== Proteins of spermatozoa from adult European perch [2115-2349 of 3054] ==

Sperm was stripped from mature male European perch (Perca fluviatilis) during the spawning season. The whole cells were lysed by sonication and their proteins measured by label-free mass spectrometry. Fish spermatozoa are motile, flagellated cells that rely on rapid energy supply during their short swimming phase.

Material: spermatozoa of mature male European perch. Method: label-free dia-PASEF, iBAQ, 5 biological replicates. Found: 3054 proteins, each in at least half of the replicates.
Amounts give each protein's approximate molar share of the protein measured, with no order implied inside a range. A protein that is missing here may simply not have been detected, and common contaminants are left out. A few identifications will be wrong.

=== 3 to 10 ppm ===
A0A484BY95 (Multidrug resistance-associated protein 4); A0A484BYE4 (non-specific serine/threonine protein kinase); A0A484BZE5 (Coiled-coil domain-containing protein 146); A0A484C089 (PH domain-containing protein); A0A484C0X1 (Uncharacterized protein); A0A484C4B9 (Oxysterol-binding protein); A0A484C634 (HECT-type E3 ubiquitin transferase); A0A484C7Z4 (Carboxylic ester hydrolase); A0A484C940 (Striatin N-terminal domain-containing protein); A0A484C9P4 (C2H2-type domain-containing protein); A0A484CAJ6 (PUM-HD domain-containing protein); A0A484CAN2 (DH domain-containing protein); A0A484CCD4 (Guanylate cyclase); A0A484CCN0 (PH domain-containing protein); A0A484CD66 (inositol-3-phosphate synthase); A0A484CDF1 (non-specific serine/threonine protein kinase); A0A484CF77 (Glutamate receptor); A0A484CJ04 (Calponin-homology (CH) domain-containing protein); A0A484CK61 (M-phase phosphoprotein 9); A0A484CM09 (Calx-beta domain-containing protein); A0A484CM90 (Protein kinase domain-containing protein); A0A484CP13 (CARMIL C-terminal domain-containing protein); A0A484CPB5 (DNA helicase).
A0A484CPB8 (Microtubule actin crosslinking factor 1); A0A484CPJ3 (Beta/gamma crystallin 'Greek key' domain-containing protein); A0A484CR89 (Cadherin domain-containing protein); A0A484CRF7 (RING-type domain-containing protein); A0A484CRG1 (Zinc finger E-box-binding homeobox 2); A0A484CSA2 (non-specific serine/threonine protein kinase); A0A484CW18 (Protein kinase domain-containing protein); A0A484CW56 (ATP-dependent RNA helicase); A0A484CX41 (RRM domain-containing protein); A0A484CXC2 (Dedicator of cytokinesis protein 2); A0A484CYP0 (Protein kibra); A0A484D072 (CKK domain-containing protein); A0A484D0Y7 (SH2 domain-containing protein); A0A484D2C4 (TRUD domain-containing protein); A0A484D2Y9 (Hermansky-Pudlak syndrome 5 protein homolog); A0A484D367 (Bicaudal D homolog 1a); A0A484D4U4 (PDZ domain-containing protein); A0A484D569 (C2H2-type domain-containing protein); A0A484D5H0 (Cystic fibrosis transmembrane conductance regulator); A0A484D5P5 (Synaptonemal complex protein 2 Spt16M-like domain-containing protein); A0A484D6G7 (DH domain-containing protein); A0A484D6P8 (BHLH domain-containing protein); A0A484D7V6 (Phosphoinositide phospholipase C).
A0A484D9F7 (RING-type E3 ubiquitin transferase); A0A484D9Q5 (Little elongation complex subunit 1); A0A484DA43 (RBR-type E3 ubiquitin transferase); A0A484DBP5 (VWFD domain-containing protein); A0A484DCA7 (Kinesin-like protein); A0A484DDC3 (Calcineurin B homologous protein 3); A0A484DER9 (Immunoglobulin-like and fibronectin type III domain-containing protein 1); A0A484DET5 (RING-type E3 ubiquitin transferase); A0A484DF01 (Peptidase M12B domain-containing protein); A0A484DFU2 (SLIT-ROBO Rho GTPase-activating protein 2); A0A484DII4 (t-SNARE coiled-coil homology domain-containing protein); A0A484DJJ7 (Alpha-mannosidase); A0A484DKL2 (Brain-specific angiogenesis inhibitor 1-associated protein 2-like protein 2); A0A484DLT3 (BTB domain-containing protein); A0A484DM64 (Dynamin-binding protein); A0A484DME6 (Replication factor C subunit 1); A0A484DMS0 (Ras and Rab interactor 2); A0A484DMW7 (Peptidase M12B domain-containing protein); A0A484DQB7 (Secretory phospholipase A2 receptor); A0A484DQE8 (SAM domain-containing protein); A0A484DQW2 (proton-translocating NAD(P)(+) transhydrogenase); A0A6A5DRB8 (Rab3-GAP regulatory subunit N-terminal domain-containing protein); A0A6A5DS16 (Isoaspartyl peptidase/L-asparaginase).
A0A6A5DTC5 (Small monomeric GTPase); A0A6A5DUD6 (Rap-GAP domain-containing protein); A0A6A5DUG5 (Membrane-associated guanylate kinase, WW and PDZ domain-containing protein 2); A0A6A5DVQ9 (Transferrin receptor protein 1); A0A6A5DVR8 (ribonuclease III); A0A6A5DVS5 (Ubinuclein middle domain-containing protein); A0A6A5DWM1 (Phospholipid-transporting ATPase); A0A6A5DYQ8 (Fibrillar collagen NC1 domain-containing protein); A0A6A5E2G6 (PH domain-containing protein); A0A6A5E2H1 (Zinc finger CCCH domain-containing protein 14); A0A6A5E371 (Neuroendocrine protein 7B2); A0A6A5E3V3 (F5/8 type C domain-containing protein); A0A6A5E413 (Dynein axonemal intermediate chain 4); A0A6A5E6S5 (ArfGAP with SH3 domain, ankyrin repeat and PH domain 3); A0A6A5E8C6 (USP domain-containing protein); A0A6A5E9A5 (RNA polymerase II-associated protein 3); A0A6A5EAM5 (HP domain-containing protein); A0A6A5ECY7 (Protein kinase domain-containing protein); A0A6A5ED30 (Sema domain-containing protein); A0A6A5EDT2 (VPS9 domain-containing protein); A0A6A5EE45 (Guanine nucleotide exchange factor VAV2); A0A6A5EEC8 (non-specific serine/threonine protein kinase); A0A6A5EF11 (proton-translocating NAD(P)(+) transhydrogenase).
A0A6A5EF86 (Helicase-like transcription factor); A0A6A5EFA8 (BAR/IMD domain-containing adapter protein 2); A0A6A5EFF9 (Ras-GAP domain-containing protein); A0A6A5EFH0 (Adenosine deaminase RNA specific); A0A6A5EFI8 (Endonuclease/exonuclease/phosphatase family domain-containing protein 1); A0A6A5EFV2 (VWFA domain-containing protein); A0A6A5EFV6 (WW domain-containing protein); A0A6A5EGI8 (Myotubularin phosphatase domain-containing protein); A0A6A5EIH4 (ALMS motif domain-containing protein); A0A6A5EII0 (Small G protein signaling modulator 1-like); A0A6A5EJ98 (Septin-type G domain-containing protein); A0A6A5EJX7 (RING-type domain-containing protein); A0A6A5EMH2 (DIS3-like exonuclease 2); A0A6A5EMS0 (FERM domain-containing protein); A0A6A5EMY5 (IF rod domain-containing protein); A0A6A5ENH6 (Glutamate receptor); A0A6A5EPD1 (Ribosome receptor lysine/proline rich domain-containing protein); A0A6A5EPR7 (VWFA domain-containing protein); A0A6A5EQU6 (FA complementation group D2); A0A6A5ERH3 (Arf-GAP with SH3 domain, ANK repeat and PH domain-containing protein 2-like); A0A6A5ERX5 (RING-type E3 ubiquitin transferase); A0A6A5ETV8 (Myomesin-2); A0A6A5EU27 (DNA repair protein REV1).
A0A6A5EUR2 (Atos homolog protein A); A0A6A5EVB8 (ENTH domain-containing protein); A0A6A5EWL3 (Plastin-3); A0A6A5EXI6 (Ras GTPase-activating protein 2); A0A6A5EXN0 (BAH domain-containing protein); A0A6A5EYV6 (PDZ domain-containing protein); A0A6A5EZ01 (Adhesion G protein-coupled receptor B2); A0A6A5EZ46 (SET domain-containing protein); A0A6A5F025 (CARMIL C-terminal domain-containing protein); A0A6A5F1D0 (Protein argonaute-4); A0A6A5F1W1 (ATP-dependent 6-phosphofructokinase); A0A6A5F2X5 (Pumilio homolog 1); A0A6A5F4P1 (MAP2/Tau projection domain-containing protein); A0A6A5F5M5 (Uncharacterized protein); A0A6A5F5P7 (Oxysterol-binding protein); A0A6A5F625 (Uncharacterized protein); A0A6A5F6L2 (Transcription initiation factor TFIID subunit 2); A0A6A5F6L9 (phosphatidylinositol-3-phosphatase); A0A6A5F7M8 (ABC transporter domain-containing protein); A0A6A5F8D0 (Exonuclease domain-containing protein); A0A6A5F8E7 (Origin recognition complex subunit 1); A0A6A5F911 (Protein kinase C delta type); A0A6A5F984 (UNC-45/Cro1/She4 central domain-containing protein).
A0A6A5FCF2 (Translin-associated factor X-interacting protein 1 N-terminal domain-containing protein); A0A6A5FCJ3 (Transglutaminase-like domain-containing protein); A0A6A5FDD3 (HAP1 N-terminal domain-containing protein); A0A6A5FEX2 (Uncharacterized protein); A0A6A5FF60 (non-specific serine/threonine protein kinase); A0A6A5FFH0 (U5 small nuclear ribonucleoprotein 200 kDa helicase); A0A6A5FFW6 (SH3 domain-containing protein); A0A6A5FHA7 (PPM-type phosphatase domain-containing protein); A0A6A5FIK0 (Solute carrier family 12 member 5a); A0A6A5FIP1 (6-phosphofructo-2-kinase domain-containing protein); A0A6A5FJ38 (Xylosyltransferase 1); A0A6A5FJP0 (Uncharacterized protein); A0A6A5FKS1 (FAM65 N-terminal domain-containing protein); A0A6A5FPT6 (Retinoblastoma-like 1 (p107)); A0A6A5FQ90 (DNA polymerase theta); A0A6A5FQJ7 (Adhesion G protein-coupled receptor L1-like); A0A6A5FS02 (Rho GTPase-activating protein 10); EPR50_G00005120 (non-specific protein-tyrosine kinase); EPR50_G00011660 (Anaphylatoxin-like domain-containing protein); EPR50_G00014110 (Small acidic protein-like domain-containing protein); EPR50_G00019480 (Collagen type XVII alpha 1 chain); EPR50_G00019590 (Regulator of G-protein signaling 12b); EPR50_G00021690 (Palmitoyltransferase).
EPR50_G00047650 (Piwi-like protein 2); EPR50_G00053410 (C2H2-type domain-containing protein); EPR50_G00056750 (non-specific serine/threonine protein kinase); EPR50_G00062010 (Ig-like domain-containing protein); EPR50_G00064530 (PDZ domain-containing protein); EPR50_G00065460 (Kinesin-like protein); EPR50_G00078590 (MBD domain-containing protein); EPR50_G00088080 (Protein phosphatase 1 regulatory subunit); EPR50_G00088230 (Kinesin-like protein); EPR50_G00106320 (BCL-6 corepressor PCGF1 binding domain-containing protein); EPR50_G00109800 (NEDD4-binding protein 3); EPR50_G00113480 (Enhancer of polycomb homolog); EPR50_G00115000 (Rho-GAP domain-containing protein); EPR50_G00120630 (Extended synaptotagmin-like protein 3); EPR50_G00121030 (PCI domain-containing protein); EPR50_G00129770 (VWFA domain-containing protein); EPR50_G00132760 (RNA helicase); EPR50_G00137750 (Fructose-bisphosphate aldolase); EPR50_G00144390 (Bromo domain-containing protein); EPR50_G00152510 (Sema domain-containing protein); EPR50_G00155420 (E3 ubiquitin-protein ligase RBBP6); EPR50_G00178040 (DNA excision repair protein ERCC-6); EPR50_G00190060 (Laminin subunit alpha-2).
EPR50_G00194160 (PH domain-containing protein); EPR50_G00194610 (Collagen IV NC1 domain-containing protein); EPR50_G00207330 (Ensconsin-like); EPR50_G00214990 (ubiquitinyl hydrolase 1); EPR50_G00218190 (HTH OST-type domain-containing protein); EPR50_G00223560 (RabBD domain-containing protein); EPR50_G00229030 (SH3 and multiple ankyrin repeat domains protein 3); EPR50_G00239050 (Cortactin-binding protein-2 N-terminal domain-containing protein); PFLUV_G00004660 (Glutamate receptor); PFLUV_G00014630 (Uncharacterized protein); PFLUV_G00021810 (EGF-like domain-containing protein); PFLUV_G00046220 (Coiled-coil domain-containing protein 30); PFLUV_G00055230 (Uncharacterized protein); PFLUV_G00058120 (AAA+ ATPase domain-containing protein); PFLUV_G00066880 (Cytospin-A); PFLUV_G00074030 (DUF4590 domain-containing protein); PFLUV_G00076920 (Ig-like domain-containing protein); PFLUV_G00088720 (Pyrin domain-containing protein); PFLUV_G00091090 (non-specific serine/threonine protein kinase); PFLUV_G00093830 (RHD domain-containing protein); PFLUV_G00095520 (Microtubule-associated protein 1A); PFLUV_G00102450 (Integrase catalytic domain-containing protein); PFLUV_G00104470 (PH domain-containing protein).
PFLUV_G00113270 (BTB domain-containing protein); PFLUV_G00115430 (RalBP1-associated Eps domain-containing protein 2); PFLUV_G00144010 (VWFA domain-containing protein); PFLUV_G00162430 (AF-9 ANC1 homology domain-containing protein); PFLUV_G00180360 (Rab-GAP TBC domain-containing protein); PFLUV_G00181450 (Tetratricopeptide repeat protein 30); PFLUV_G00182610 (DUF4211 domain-containing protein); PFLUV_G00197360 (Multiple epidermal growth factor-like domains protein 10); PFLUV_G00198360 (SOWAHA-C winged helix-turn-helix domain-containing protein); PFLUV_G00200970 (RUN domain-containing protein); PFLUV_G00204440 (non-specific serine/threonine protein kinase); PFLUV_G00210930 (Protein kinase domain-containing protein); PFLUV_G00216090 (DNA-dependent metalloprotease SPRTN); PFLUV_G00217250 (Cilia- and flagella-associated protein 61 N-terminal domain-containing protein); PFLUV_G00220780 (RNA helicase); PFLUV_G00227030 (SGNH hydrolase-type esterase domain-containing protein); PFLUV_G00227610 (Uncharacterized protein); PFLUV_G00231790 (Ubiquitin-like protease family profile domain-containing protein); PFLUV_G00231800 (ELK domain-containing protein); PFLUV_G00235210 (ARID domain-containing protein); PFLUV_G00236790 (Beta/gamma crystallin 'Greek key' domain-containing protein); PFLUV_G00251960 (Phosphodiesterase); PFLUV_G00257060 (Mannose receptor C-type 1).
PFLUV_G00259020 (SAM domain-containing protein); PFLUV_G00259440 (ribonuclease H); PFLUV_G00264820 (Plakophilin 2); PFLUV_G00272540 (Large ribosomal subunit protein eL31); PFLUV_G00274510 (G-patch domain-containing protein).